## Protein SCAF11 isoform X1 (Scaf11) in Cricetulus griseus

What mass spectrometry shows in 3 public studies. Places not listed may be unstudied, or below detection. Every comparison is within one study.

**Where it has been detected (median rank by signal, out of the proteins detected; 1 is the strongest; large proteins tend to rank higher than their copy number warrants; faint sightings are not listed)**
- CHO-K1 cells	rank 1900 of 4200 (2 studies, 1300 to 2500)
- CHO-K1GS cells	rank 2100 of 4700 (1 study)

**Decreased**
- non-antibody-producing CHO-K1GS cells grown in shake-flask culture | stationary phase (168 h) vs exponential growth phase (96 h) | 1.8× (n=4)